Lithocholic acid 3-sulfate

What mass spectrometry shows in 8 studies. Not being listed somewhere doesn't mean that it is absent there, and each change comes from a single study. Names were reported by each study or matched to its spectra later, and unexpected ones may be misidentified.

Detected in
- blood serum (Homo sapiens)  3 studies
- feces (Homo sapiens)  2 studies
- feces (Mus musculus)  2 studies
- urine (Homo sapiens)  1 study
- cecal contents (Mus musculus)  1 study
- cecal contents (Mus musculus with Lactiplantibacillus plantarum)  1 study

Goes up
- serum of adults with cholelithiasis vs serum of adults; cholelithiasis with Liver Qi Stagnation syndrome vs healthy: 1.8× (n=30)
- human feces; colorectal adenoma vs healthy controls: 1.8× (n=30)